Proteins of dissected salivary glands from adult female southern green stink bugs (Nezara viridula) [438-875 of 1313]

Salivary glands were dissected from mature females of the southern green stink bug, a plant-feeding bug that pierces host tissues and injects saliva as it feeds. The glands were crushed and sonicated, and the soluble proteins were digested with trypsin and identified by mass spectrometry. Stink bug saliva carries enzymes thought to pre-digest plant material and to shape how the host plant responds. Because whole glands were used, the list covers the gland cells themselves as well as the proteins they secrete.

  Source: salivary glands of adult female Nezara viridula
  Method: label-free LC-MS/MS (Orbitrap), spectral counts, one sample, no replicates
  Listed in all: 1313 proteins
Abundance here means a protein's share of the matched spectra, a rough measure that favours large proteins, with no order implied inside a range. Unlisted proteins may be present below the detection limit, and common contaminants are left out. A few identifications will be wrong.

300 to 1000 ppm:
  Adk3 GTP:AMP phosphotransferase, mitochondrial
  CO1 Cytochrome c oxidase subunit 1
  CO2 Cytochrome c oxidase subunit 2
  FPPS Farnesyl pyrophosphate synthase
  NEZAVI_LOCUS100 Tetratricopeptide repeat protein 14
  NEZAVI_LOCUS10016 Protein DIS3 homolog
  NEZAVI_LOCUS10105 Ras-like protein 2
  NEZAVI_LOCUS10106 Ribosomal protein eL8/eL30/eS12/Gadd45 domain-containing protein
  NEZAVI_LOCUS10114 CAAX prenyl protease
  NEZAVI_LOCUS1012 GOLD domain-containing protein
  NEZAVI_LOCUS10150 Kinesin light chain
  NEZAVI_LOCUS10183 Signal peptidase complex subunit 3
  NEZAVI_LOCUS10211 Uncharacterized protein
  NEZAVI_LOCUS10280 dihydrofolate reductase
  NEZAVI_LOCUS10350 Hydroxysteroid dehydrogenase-like protein 2
  NEZAVI_LOCUS10357 EF-hand domain-containing protein
  NEZAVI_LOCUS10372 Thiamin pyrophosphokinase thiamin-binding domain-containing protein
  NEZAVI_LOCUS1048 Laminin EGF-like domain-containing protein
  NEZAVI_LOCUS1049 Vinculin
  NEZAVI_LOCUS10491 Large ribosomal subunit protein uL11
  NEZAVI_LOCUS10557 Succinate--CoA ligase
  NEZAVI_LOCUS10563 3-hydroxyacyl-CoA dehydrogenase type-2
  NEZAVI_LOCUS1058 S-methyl-5'-thioadenosine phosphorylase
  NEZAVI_LOCUS1060 Vacuolar protein sorting-associated protein 26
  NEZAVI_LOCUS10600 Extended synaptotagmin-2
  NEZAVI_LOCUS10602 NADH dehydrogenase [ubiquinone] 1 alpha subcomplex subunit 8
  NEZAVI_LOCUS10604 Sulfide:quinone oxidoreductase, mitochondrial
  NEZAVI_LOCUS10628 Coatomer subunit zeta
  NEZAVI_LOCUS10649 CCHC-type domain-containing protein
  NEZAVI_LOCUS10653 Proteasome subunit beta
  NEZAVI_LOCUS10655 K Homology domain-containing protein
  NEZAVI_LOCUS10657 Eukaryotic translation initiation factor 3 subunit G
  NEZAVI_LOCUS10670 Superoxide dismutase
  NEZAVI_LOCUS10797 eIF-4F 25 kDa subunit
  NEZAVI_LOCUS10814 ABC-type glutathione-S-conjugate transporter
  NEZAVI_LOCUS10823 V-type proton ATPase subunit F
  NEZAVI_LOCUS10840 tRNA-binding domain-containing protein
  NEZAVI_LOCUS10865 PurE domain-containing protein
  NEZAVI_LOCUS10884 Talin-2
  NEZAVI_LOCUS10887 Thioredoxin domain-containing protein
  NEZAVI_LOCUS10967 Peptidase S1 domain-containing protein
  NEZAVI_LOCUS10986 Casein kinase II subunit alpha
  NEZAVI_LOCUS10988 Nuclear migration protein nudC
  NEZAVI_LOCUS11006 Serine/threonine-protein phosphatase
  NEZAVI_LOCUS11106 PABS domain-containing protein
  NEZAVI_LOCUS11159 omega-amidase
  NEZAVI_LOCUS112 J domain-containing protein
  NEZAVI_LOCUS11215 BAT2 N-terminal domain-containing protein
  NEZAVI_LOCUS11274 40S ribosomal protein S21
  NEZAVI_LOCUS11279 Acyl-coenzyme A oxidase
  NEZAVI_LOCUS11317 Large ribosomal subunit protein P2
  NEZAVI_LOCUS11329 Peptidase A1 domain-containing protein
  NEZAVI_LOCUS11356 Deoxyhypusine hydroxylase
  NEZAVI_LOCUS11370 Alpha-actinin, sarcomeric
  NEZAVI_LOCUS11374 Deltamethrin resistance protein prag01 domain-containing protein
  NEZAVI_LOCUS11383 TROVE domain-containing protein
  NEZAVI_LOCUS11388 Aminotransferase class I/classII large domain-containing protein
  NEZAVI_LOCUS11437 Karst
  NEZAVI_LOCUS1146 Histone H3
  NEZAVI_LOCUS11593 Ras-like GTP-binding protein Rho1
  NEZAVI_LOCUS11602 Transgelin
  NEZAVI_LOCUS11614 Uncharacterized protein
  NEZAVI_LOCUS11759 Delta-aminolevulinic acid dehydratase
  NEZAVI_LOCUS11770 Protein SEC13 homolog
  NEZAVI_LOCUS11781 UTP--glucose-1-phosphate uridylyltransferase
  NEZAVI_LOCUS11813 ADP-ribosyl cyclase/cyclic ADP-ribose hydrolase
  NEZAVI_LOCUS11825 N-acetylneuraminate lyase
  NEZAVI_LOCUS11836 Neurexin-4
  NEZAVI_LOCUS11847 Signal peptidase complex catalytic subunit SEC11
  NEZAVI_LOCUS11886 Exportin-1
  NEZAVI_LOCUS11934 Large ribosomal subunit protein eL30
  NEZAVI_LOCUS12036 NADH dehydrogenase [ubiquinone] 1 alpha subcomplex subunit 11
  NEZAVI_LOCUS12046 COP9 signalosome complex subunit 5
  NEZAVI_LOCUS12064 Winged helix-turn-helix domain-containing protein
  NEZAVI_LOCUS12066 Large ribosomal subunit protein eL33
  NEZAVI_LOCUS12138 Phosphoglucomutase-2
  NEZAVI_LOCUS12206 Annexin
  NEZAVI_LOCUS12214 PDZ GRASP-type domain-containing protein
  NEZAVI_LOCUS12300 Protein CDV3 homolog
  NEZAVI_LOCUS12345 UBC core domain-containing protein
  NEZAVI_LOCUS12350 DUF3456 domain-containing protein
  NEZAVI_LOCUS12353 Nucleolar GTP-binding protein 1
  NEZAVI_LOCUS12435 NAC-A/B domain-containing protein
  NEZAVI_LOCUS12453 Pre-mRNA-processing factor 19
  NEZAVI_LOCUS12469 Aminoacyl tRNA synthase complex-interacting multifunctional protein 2
  NEZAVI_LOCUS12513 Uncharacterized protein
  NEZAVI_LOCUS12523 Thioredoxin domain-containing protein
  NEZAVI_LOCUS12553 Pseudouridine-5'-phosphatase
  NEZAVI_LOCUS12586 Endoplasmic reticulum transmembrane protein
  NEZAVI_LOCUS12587 Proteasome subunit beta
  NEZAVI_LOCUS12642 PWWP domain-containing protein
  NEZAVI_LOCUS12654 carbonyl reductase (NADPH)
  NEZAVI_LOCUS12655 AP-3 complex subunit beta
  NEZAVI_LOCUS12663 H/ACA ribonucleoprotein complex subunit 2
  NEZAVI_LOCUS12687 Succinate-CoA ligase subunit beta
  NEZAVI_LOCUS12726 AMP deaminase
  NEZAVI_LOCUS12746 Protein BCCIP homolog
  NEZAVI_LOCUS12771 ENTH domain-containing protein
  NEZAVI_LOCUS12816 PCI domain-containing protein
  NEZAVI_LOCUS12826 Uncharacterized protein
  NEZAVI_LOCUS12917 NSFL1 cofactor p47
  NEZAVI_LOCUS12939 60S ribosomal protein L36
  NEZAVI_LOCUS12971 RRM domain-containing protein
  NEZAVI_LOCUS13166 TraB domain-containing protein
  NEZAVI_LOCUS13251 Salivary secreted peptide
  NEZAVI_LOCUS13308 UBX domain-containing protein 1
  NEZAVI_LOCUS13360 PHD-type domain-containing protein
  NEZAVI_LOCUS13471 Casein kinase I isoform alpha
  NEZAVI_LOCUS13491 Agenet-like domain-containing protein
  NEZAVI_LOCUS13509 Translocating chain-associated membrane protein
  NEZAVI_LOCUS13518 Complex I-49kD
  NEZAVI_LOCUS13563 Adenosine kinase
  NEZAVI_LOCUS13602 Fumarylacetoacetase-like C-terminal domain-containing protein
  NEZAVI_LOCUS13643 Complement component 1 Q subcomponent-binding protein, mitochondrial
  NEZAVI_LOCUS13660 Guanine nucleotide-binding protein-like 3 homolog
  NEZAVI_LOCUS13756 2-hydroxyacyl-CoA lyase
  NEZAVI_LOCUS13784 Malic enzyme
  NEZAVI_LOCUS13793 Eukaryotic translation initiation factor 2 subunit 2
  NEZAVI_LOCUS13833 THD domain-containing protein
  NEZAVI_LOCUS13858 Tetraspanin
  NEZAVI_LOCUS13867 Protein HID1
  NEZAVI_LOCUS13907 Cell division cycle and apoptosis regulator protein 1
  NEZAVI_LOCUS13936 Prolyl endopeptidase
  NEZAVI_LOCUS14009 V-type proton ATPase subunit a
  NEZAVI_LOCUS1404 LEM domain-containing protein
  NEZAVI_LOCUS1407 Probable methylthioribulose-1-phosphate dehydratase
  NEZAVI_LOCUS14079 Cytochrome b-c1 complex subunit 7
  NEZAVI_LOCUS14094 Phenylalanine--tRNA ligase beta subunit
  NEZAVI_LOCUS14116 Actin-binding LIM protein 2
  NEZAVI_LOCUS14165 Band 7 domain-containing protein
  NEZAVI_LOCUS14174 UBX domain-containing protein
  NEZAVI_LOCUS14176 Large ribosomal subunit protein uL15
  NEZAVI_LOCUS14189 Guanine nucleotide-binding protein G(I)/G(S)/G(T) subunit beta-1
  NEZAVI_LOCUS14211 Chitin-binding type-2 domain-containing protein
  NEZAVI_LOCUS14232 Vesicle tethering protein Uso1/P115-like head domain-containing protein
  NEZAVI_LOCUS14293 COP9 signalosome complex subunit 4
  NEZAVI_LOCUS14372 DJ-1/PfpI domain-containing protein
  NEZAVI_LOCUS14375 Large ribosomal subunit protein eL24
  NEZAVI_LOCUS14391 cystathionine gamma-lyase
  NEZAVI_LOCUS14402 COP9 signalosome complex subunit 6
  NEZAVI_LOCUS14444 Probable hydroxyacid-oxoacid transhydrogenase, mitochondrial
  NEZAVI_LOCUS14446 Thioredoxin domain-containing protein
  NEZAVI_LOCUS14452 Vacuolar protein sorting-associated protein 13A
  NEZAVI_LOCUS14551 Pre-mRNA-processing-splicing factor 8
  NEZAVI_LOCUS14575 (S)-2-hydroxy-acid oxidase
  NEZAVI_LOCUS14676 Beta-mannosidase
  NEZAVI_LOCUS14718 Uncharacterized protein
  NEZAVI_LOCUS14750 26S proteasome non-ATPase regulatory subunit 6
  NEZAVI_LOCUS14855 Transport and Golgi organization protein 1
  NEZAVI_LOCUS14860 Malate dehydrogenase
  NEZAVI_LOCUS14867 RNA helicase
  NEZAVI_LOCUS1492 Serrate RNA effector molecule homolog
  NEZAVI_LOCUS14938 60S ribosomal protein L44
  NEZAVI_LOCUS14956 Enoyl-[acyl-carrier-protein] reductase, mitochondrial
  NEZAVI_LOCUS14998 DZF domain-containing protein
  NEZAVI_LOCUS15065 RRM domain-containing protein
  NEZAVI_LOCUS15086 thioredoxin-dependent peroxiredoxin
  NEZAVI_LOCUS15088 RRM domain-containing protein
  NEZAVI_LOCUS15132 1,4-alpha-glucan branching enzyme
  NEZAVI_LOCUS15143 Lipase domain-containing protein
  NEZAVI_LOCUS15156 Lipase domain-containing protein
  NEZAVI_LOCUS15157 Lipase domain-containing protein
  NEZAVI_LOCUS15200 Lipase domain-containing protein
  NEZAVI_LOCUS15214 Acyltransferase
  NEZAVI_LOCUS15232 Uncharacterized protein
  NEZAVI_LOCUS15253 Coatomer subunit epsilon
  NEZAVI_LOCUS15270 Ras GTPase-activating protein-binding protein 2
  NEZAVI_LOCUS15272 GMP synthase (glutamine-hydrolyzing)
  NEZAVI_LOCUS15363 Eukaryotic translation initiation factor 4C
  NEZAVI_LOCUS15397 S-(hydroxymethyl)glutathione dehydrogenase
  NEZAVI_LOCUS15401 ATP synthase subunit g
  NEZAVI_LOCUS15471 Importin subunit alpha
  NEZAVI_LOCUS15493 Fructose-1,6-bisphosphatase isozyme 2
  NEZAVI_LOCUS15525 Mitochondrial import receptor subunit TOM40
  NEZAVI_LOCUS15562 Ubiquilin-like protein
  NEZAVI_LOCUS15592 L-gulonate 3-dehydrogenase
  NEZAVI_LOCUS15631 Glycolipid transfer protein domain-containing protein
  NEZAVI_LOCUS15669 dihydropyrimidinase
  NEZAVI_LOCUS15674 Methionine--tRNA ligase, cytoplasmic
  NEZAVI_LOCUS15683 Peptidase C1A papain C-terminal domain-containing protein
  NEZAVI_LOCUS15755 DNA helicase
  NEZAVI_LOCUS15784 Ig-like domain-containing protein
  NEZAVI_LOCUS15796 Phosphoglycerate kinase
  NEZAVI_LOCUS15854 Ras-related protein Rab-11A
  NEZAVI_LOCUS15884 Guanine nucleotide-binding protein subunit alpha
  NEZAVI_LOCUS15925 Superoxide dismutase
  NEZAVI_LOCUS1683 peptidylprolyl isomerase
  NEZAVI_LOCUS1727 SAFB-like transcription modulator
  NEZAVI_LOCUS1728 DZF domain-containing protein
  NEZAVI_LOCUS1730 Proteasome subunit alpha type
  NEZAVI_LOCUS1742 RRM domain-containing protein
  NEZAVI_LOCUS1744 F-actin-capping protein subunit alpha
  NEZAVI_LOCUS1790 GrpE protein homolog
  NEZAVI_LOCUS1850 Annexin
  NEZAVI_LOCUS1851 mannose-1-phosphate guanylyltransferase
  NEZAVI_LOCUS1854 Ferritin/DPS domain-containing protein
  NEZAVI_LOCUS1858 Uncharacterized protein
  NEZAVI_LOCUS1984 NADP-dependent oxidoreductase domain-containing protein
  NEZAVI_LOCUS2001 Transcription elongation regulator 1
  NEZAVI_LOCUS2007 Ubiquitin-fold modifier 1
  NEZAVI_LOCUS2011 Cytochrome b5 heme-binding domain-containing protein
  NEZAVI_LOCUS2117 Rho GDP-dissociation inhibitor 3
  NEZAVI_LOCUS2135 FAM20 C-terminal domain-containing protein
  NEZAVI_LOCUS2156 Adenylosuccinate lyase
  NEZAVI_LOCUS2159 Mesencephalic astrocyte-derived neurotrophic factor homolog
  NEZAVI_LOCUS2206 Very long-chain fatty acid transport protein
  NEZAVI_LOCUS2214 Uncharacterized protein
  NEZAVI_LOCUS2281 histidine--tRNA ligase
  NEZAVI_LOCUS230 Thioredoxin-related transmembrane protein 1
  NEZAVI_LOCUS2354 Uncharacterized protein
  NEZAVI_LOCUS2396 26S proteasome non-ATPase regulatory subunit 7
  NEZAVI_LOCUS24 Dynein light chain
  NEZAVI_LOCUS2519 Uridine 5'-monophosphate synthase
  NEZAVI_LOCUS2555 Proteasome subunit alpha type
  NEZAVI_LOCUS2606 NADH dehydrogenase [ubiquinone] 1 alpha subcomplex subunit 10, mitochondrial
  NEZAVI_LOCUS2641 Proteasome subunit beta
  NEZAVI_LOCUS265 DNA topoisomerase I
  NEZAVI_LOCUS2658 Enoyl reductase (ER) domain-containing protein
  NEZAVI_LOCUS267 Maestro heat-like repeat-containing protein family member 1
  NEZAVI_LOCUS2683 Uncharacterized protein
  NEZAVI_LOCUS2691 Sialin
  NEZAVI_LOCUS272 Vitellogenin
  NEZAVI_LOCUS2726 Sec16 Sec23-binding domain-containing protein
  NEZAVI_LOCUS2728 Uncharacterized protein
  NEZAVI_LOCUS2735 Cytochrome b-c1 complex subunit Rieske, mitochondrial
  NEZAVI_LOCUS296 Nuclear pore membrane glycoprotein 210
  NEZAVI_LOCUS2985 DNA damage-binding protein 1
  NEZAVI_LOCUS2995 Serine hydroxymethyltransferase
  NEZAVI_LOCUS3026 CDK5RAP3-like protein
  NEZAVI_LOCUS3093 Thiolase N-terminal domain-containing protein
  NEZAVI_LOCUS3115 Cathepsin L
  NEZAVI_LOCUS3157 Pyruvate carboxylase
  NEZAVI_LOCUS3158 Luciferin 4-monooxygenase
  NEZAVI_LOCUS3202 Phosphatidylinositol-specific phospholipase C X domain-containing protein
  NEZAVI_LOCUS3229 Uncharacterized protein
  NEZAVI_LOCUS3278 SMP-30/Gluconolactonase/LRE-like region domain-containing protein
  NEZAVI_LOCUS3289 Thioredoxin
  NEZAVI_LOCUS3342 Ufm1-specific protease 2
  NEZAVI_LOCUS3343 Contactin
  NEZAVI_LOCUS339 Vitellogenin
  NEZAVI_LOCUS3433 NAD-dependent protein deacetylase
  NEZAVI_LOCUS3465 Mitochondrial cytochrome c oxidase subunit VIc/VIIs domain-containing protein
  NEZAVI_LOCUS350 W2 domain-containing protein
  NEZAVI_LOCUS3528 Ubiquitin-like modifier-activating enzyme 5
  NEZAVI_LOCUS3562 PNK FHA domain-containing protein
  NEZAVI_LOCUS3590 Protein bicaudal D
  NEZAVI_LOCUS364 MBD domain-containing protein
  NEZAVI_LOCUS3645 Large ribosomal subunit protein eL21
  NEZAVI_LOCUS3667 MIR domain-containing protein
  NEZAVI_LOCUS3670 Calcium-transporting ATPase
  NEZAVI_LOCUS3677 Troponin T
  NEZAVI_LOCUS3704 small monomeric GTPase
  NEZAVI_LOCUS3715 AP-2 complex subunit alpha
  NEZAVI_LOCUS3736 40S ribosomal protein S27
  NEZAVI_LOCUS3740 Electron transfer flavoprotein subunit beta
  NEZAVI_LOCUS3756 Phosphatidylinositol-3-phosphatase SAC1
  NEZAVI_LOCUS3766 Tubulin beta chain
  NEZAVI_LOCUS3790 Ubiquitin carboxyl-terminal hydrolase
  NEZAVI_LOCUS3802 Adenylosuccinate synthetase
  NEZAVI_LOCUS3803 RRM domain-containing protein
  NEZAVI_LOCUS3900 peptidylamidoglycolate lyase
  NEZAVI_LOCUS3919 cystathionine beta-synthase
  NEZAVI_LOCUS394 Developmentally-regulated GTP-binding protein 2
  NEZAVI_LOCUS3972 Glucosamine-6-phosphate isomerase
  NEZAVI_LOCUS3989 UDP-glucose 4-epimerase
  NEZAVI_LOCUS4023 Microtubule-actin cross-linking factor 1
  NEZAVI_LOCUS403 Tumor suppressor candidate 3
  NEZAVI_LOCUS4030 Isopropylmalate dehydrogenase-like domain-containing protein
  NEZAVI_LOCUS4084 NADH dehydrogenase [ubiquinone] 1 alpha subcomplex subunit 9, mitochondrial
  NEZAVI_LOCUS4117 Alpha-galactosidase
  NEZAVI_LOCUS4118 dynamin GTPase
  NEZAVI_LOCUS4184 Electron transfer flavoprotein subunit alpha
  NEZAVI_LOCUS4212 Peptidase M14 domain-containing protein
  NEZAVI_LOCUS4236 Aldehyde dehydrogenase domain-containing protein
  NEZAVI_LOCUS4292 PDZ domain-containing protein
  NEZAVI_LOCUS4345 Neurobeachin
  NEZAVI_LOCUS4384 Band 7 domain-containing protein
  NEZAVI_LOCUS4396 Cytochrome c oxidase subunit 5A, mitochondrial
  NEZAVI_LOCUS44 Protein transport protein Sec61 subunit beta
  NEZAVI_LOCUS4454 MD-2-related lipid-recognition domain-containing protein
  NEZAVI_LOCUS4502 FAS1 domain-containing protein
  NEZAVI_LOCUS4522 Translocon-associated protein subunit gamma
  NEZAVI_LOCUS4537 BOS complex subunit NCLN
  NEZAVI_LOCUS460 Importin N-terminal domain-containing protein
  NEZAVI_LOCUS4602 peptidylprolyl isomerase
  NEZAVI_LOCUS4603 Protein VAC14 homolog
  NEZAVI_LOCUS4667 Peptidyl-prolyl cis-trans isomerase
  NEZAVI_LOCUS4700 Very long-chain fatty acid transport protein
  NEZAVI_LOCUS4777 Xaa-Pro dipeptidase
  NEZAVI_LOCUS4830 Transaldolase
  NEZAVI_LOCUS4837 N-alpha-acetyltransferase 15, NatA auxiliary subunit
  NEZAVI_LOCUS4848 3'(2'),5'-bisphosphate nucleotidase 1
  NEZAVI_LOCUS4851 alpha-glucosidase
  NEZAVI_LOCUS4857 Citrate transport protein
  NEZAVI_LOCUS4894 Clathrin light chain
  NEZAVI_LOCUS49 Glycerol-3-phosphate dehydrogenase
  NEZAVI_LOCUS495 Large ribosomal subunit protein uL29
  NEZAVI_LOCUS4972 Importin N-terminal domain-containing protein
  NEZAVI_LOCUS506 Uncharacterized protein
  NEZAVI_LOCUS5185 Dynein light intermediate chain
  NEZAVI_LOCUS5205 HTH La-type RNA-binding domain-containing protein
  NEZAVI_LOCUS5274 Triosephosphate isomerase
  NEZAVI_LOCUS530 Large ribosomal subunit protein eL38
  NEZAVI_LOCUS5344 Cysteine--tRNA ligase, cytoplasmic
  NEZAVI_LOCUS5356 Uncharacterized protein
  NEZAVI_LOCUS5388 6-phosphogluconate dehydrogenase, decarboxylating
  NEZAVI_LOCUS5389 ATP-binding cassette sub-family F member 2
  NEZAVI_LOCUS5398 Serine protease K12H4.7
  NEZAVI_LOCUS5409 Eukaryotic translation initiation factor eIF1
  NEZAVI_LOCUS548 Ubiquitin-fold modifier-conjugating enzyme 1
  NEZAVI_LOCUS5484 Tryptophan--tRNA ligase, cytoplasmic
  NEZAVI_LOCUS5533 Flavin-containing monooxygenase
  NEZAVI_LOCUS556 Glucose-methanol-choline oxidoreductase N-terminal domain-containing protein
  NEZAVI_LOCUS5560 Selenoprotein F
  NEZAVI_LOCUS5600 10 kDa heat shock protein, mitochondrial
  NEZAVI_LOCUS5623 proteasome endopeptidase complex
  NEZAVI_LOCUS5637 HEAT repeat-containing protein 1
  NEZAVI_LOCUS5702 Eukaryotic translation initiation factor 3 subunit M
  NEZAVI_LOCUS5711 Ubiquitin carboxyl-terminal hydrolase
  NEZAVI_LOCUS5733 60S ribosomal protein L27
  NEZAVI_LOCUS5775 SUMO-activating enzyme subunit 1
  NEZAVI_LOCUS5931 N-acyl-aliphatic-L-amino acid amidohydrolase
  NEZAVI_LOCUS5951 Cdc42 homolog
  NEZAVI_LOCUS596 Catalase
  NEZAVI_LOCUS5968 Methionine aminopeptidase 2
  NEZAVI_LOCUS6010 WD repeat-containing protein 43
  NEZAVI_LOCUS6021 Transferrin-like domain-containing protein
  NEZAVI_LOCUS6031 Sorting nexin
  NEZAVI_LOCUS6057 AP-3 complex subunit delta
  NEZAVI_LOCUS6088 Protein lethal(2) giant larvae
  NEZAVI_LOCUS6097 UV excision repair protein RAD23
  NEZAVI_LOCUS6117 AAA+ ATPase domain-containing protein
  NEZAVI_LOCUS6118 Proteasome subunit alpha type
  NEZAVI_LOCUS6139 RNA helicase
  NEZAVI_LOCUS618 Actin-related protein 3
  NEZAVI_LOCUS6235 Eukaryotic translation initiation factor 3 subunit K
  NEZAVI_LOCUS6309 Importin subunit alpha
  NEZAVI_LOCUS6327 Sidoreflexin
  NEZAVI_LOCUS6331 Profilin
  NEZAVI_LOCUS6421 Kelch domain-containing protein 4
  NEZAVI_LOCUS6497 Signal peptidase complex subunit 2
  NEZAVI_LOCUS6498 Fibronectin type-III domain-containing protein
  NEZAVI_LOCUS6526 TOG domain-containing protein
  NEZAVI_LOCUS654 Exportin-2
  NEZAVI_LOCUS6577 V-type proton ATPase subunit G
  NEZAVI_LOCUS66 ADF-H domain-containing protein
  NEZAVI_LOCUS6633 Serine/threonine-protein phosphatase 5
  NEZAVI_LOCUS6651 Nuclear protein localization protein 4 homolog
  NEZAVI_LOCUS6693 V-type proton ATPase subunit
  NEZAVI_LOCUS6710 Twinfilin
  NEZAVI_LOCUS6740 ATP-dependent RNA helicase
  NEZAVI_LOCUS6788 Glycogen [starch] synthase
  NEZAVI_LOCUS6832 PCI domain-containing protein
  NEZAVI_LOCUS686 GH26 domain-containing protein
  NEZAVI_LOCUS6936 Uncharacterized protein
  NEZAVI_LOCUS6944 Interferon-related developmental regulator 1
  NEZAVI_LOCUS7034 Peptidase S1 domain-containing protein
  NEZAVI_LOCUS712 non-specific serine/threonine protein kinase
  NEZAVI_LOCUS7131 ADP-ribosylation factor
  NEZAVI_LOCUS7135 Signal recognition particle receptor subunit beta
  NEZAVI_LOCUS7175 SAM-dependent MTase RsmB/NOP-type domain-containing protein
  NEZAVI_LOCUS7184 ATP synthase subunit f, mitochondrial
  NEZAVI_LOCUS722 Ribose-phosphate pyrophosphokinase 2
  NEZAVI_LOCUS7251 Neuropeptide
  NEZAVI_LOCUS7254 Uncharacterized protein
  NEZAVI_LOCUS730 Sortilin-related receptor
  NEZAVI_LOCUS7324 GOLD domain-containing protein
  NEZAVI_LOCUS7330 Electron transfer flavoprotein-ubiquinone oxidoreductase
  NEZAVI_LOCUS7365 Proteasome activator complex subunit 3
  NEZAVI_LOCUS7444 Neuropeptide
  NEZAVI_LOCUS7445 Neuropeptide
  NEZAVI_LOCUS7447 Neuropeptide
  NEZAVI_LOCUS7506 Uncharacterized protein
  NEZAVI_LOCUS7511 Small ribosomal subunit protein uS14
  NEZAVI_LOCUS7537 Neuropeptide
  NEZAVI_LOCUS7617 Rab proteins geranylgeranyltransferase component A
  NEZAVI_LOCUS764 Fascin
  NEZAVI_LOCUS7759 Spermatogenesis-associated protein 20-like TRX domain-containing protein
  NEZAVI_LOCUS7770 Splicing factor 3B subunit 3
  NEZAVI_LOCUS7775 RRM domain-containing protein
  NEZAVI_LOCUS7816 Beta-glucuronidase
  NEZAVI_LOCUS7894 Enoyl-CoA delta isomerase 1, mitochondrial
  NEZAVI_LOCUS79 Coiled-coil domain-containing protein 25
  NEZAVI_LOCUS7922 Cytochrome c oxidase subunit
  NEZAVI_LOCUS8106 GOLD domain-containing protein
  NEZAVI_LOCUS8108 Uncharacterized protein
  NEZAVI_LOCUS8118 Delta-1-pyrroline-5-carboxylate synthase
  NEZAVI_LOCUS8155 Dolichyl-diphosphooligosaccharide--protein glycosyltransferase subunit STT3A
  NEZAVI_LOCUS819 Transmembrane 9 superfamily member
  NEZAVI_LOCUS8225 ATP synthase subunit d, mitochondrial
  NEZAVI_LOCUS8235 palmitoyl-protein hydrolase
  NEZAVI_LOCUS83 RNA helicase
  NEZAVI_LOCUS8329 RNA helicase
  NEZAVI_LOCUS8331 PCI domain-containing protein
  NEZAVI_LOCUS8399 Small ribosomal subunit protein uS5
  NEZAVI_LOCUS840 Uncharacterized protein
  NEZAVI_LOCUS8436 Protein farnesyltransferase subunit beta
  NEZAVI_LOCUS8446 26S proteasome regulatory subunit RPN2 C-terminal domain-containing protein
  NEZAVI_LOCUS8473 Small ribosomal subunit protein eS28
  NEZAVI_LOCUS8475 Translocon-associated protein subunit alpha
  NEZAVI_LOCUS8524 Adenylyltransferase and sulfurtransferase MOCS3 homolog
  NEZAVI_LOCUS8595 Actin-interacting protein 1
  NEZAVI_LOCUS8617 T-complex protein 1 subunit alpha
  NEZAVI_LOCUS8634 Aminopeptidase
  NEZAVI_LOCUS864 Proteasome subunit alpha type
  NEZAVI_LOCUS867 Probable methylmalonate-semialdehyde/malonate-semialdehyde dehydrogenase [acylating], mitochondrial
  NEZAVI_LOCUS8676 Nucleoprotein TPR
  NEZAVI_LOCUS8716 Ribosome biogenesis protein BOP1 homolog
  NEZAVI_LOCUS8780 NADPH--cytochrome P450 reductase
  NEZAVI_LOCUS8788 EF-hand domain-containing protein
  NEZAVI_LOCUS8789 U5 small nuclear ribonucleoprotein 200 kDa helicase
  NEZAVI_LOCUS8864 Papilin
  NEZAVI_LOCUS8907 Sidoreflexin
  NEZAVI_LOCUS8923 Protein LSM14 homolog B
  NEZAVI_LOCUS8924 Cytochrome c1, heme protein, mitochondrial
  NEZAVI_LOCUS8937 RNA helicase
  NEZAVI_LOCUS8969 Galactokinase
  NEZAVI_LOCUS9012 NADH dehydrogenase [ubiquinone] flavoprotein 2, mitochondrial
  NEZAVI_LOCUS904 UDP-glucuronosyltransferase
  NEZAVI_LOCUS9116 Uncharacterized protein
  NEZAVI_LOCUS9128 NAD-dependent epimerase/dehydratase domain-containing protein
  NEZAVI_LOCUS9158 CRAL-TRIO domain-containing protein
  NEZAVI_LOCUS9185 Adenylyl cyclase-associated protein
  NEZAVI_LOCUS9194 mannose-6-phosphate isomerase
  NEZAVI_LOCUS9235 Polypeptide N-acetylgalactosaminyltransferase
  NEZAVI_LOCUS9331 Ubiquitin-conjugating enzyme E2-18 kDa
  NEZAVI_LOCUS9334 Nuclear pore complex protein Nup155
  NEZAVI_LOCUS9356 phenylalanine--tRNA ligase
  NEZAVI_LOCUS9431 60S ribosomal protein L37a
  NEZAVI_LOCUS9567 Uncharacterized protein
  NEZAVI_LOCUS9620 Rab6
  NEZAVI_LOCUS9635 GPR158/179 extracellular domain-containing protein
  NEZAVI_LOCUS9666 Alpha-2-macroglobulin receptor-associated protein
  NEZAVI_LOCUS9671 Serine/threonine-protein phosphatase
  NEZAVI_LOCUS9718 1-phosphatidylinositol-5-phosphate 4-kinase
  NEZAVI_LOCUS9814 Caprin-1 dimerization domain-containing protein
  NEZAVI_LOCUS9837 40S ribosomal protein S25
  NEZAVI_LOCUS9864 dolichyl-diphosphooligosaccharide--protein glycotransferase